**Macaca fascicularis MTHFD1L formate--tetrahydrofolate ligase [A0A2K5UVG9]**

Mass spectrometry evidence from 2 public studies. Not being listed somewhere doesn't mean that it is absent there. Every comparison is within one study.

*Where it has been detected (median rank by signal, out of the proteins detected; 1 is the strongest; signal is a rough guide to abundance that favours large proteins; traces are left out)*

  spinal cord | #2600 of 5200 (1 study)
  cerebral cortex | #3300 of 5300 (1 study)

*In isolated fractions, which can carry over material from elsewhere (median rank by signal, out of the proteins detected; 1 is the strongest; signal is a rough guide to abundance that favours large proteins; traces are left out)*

  cerebral cortex, synaptosomes | #1300 of 7900 (1 study)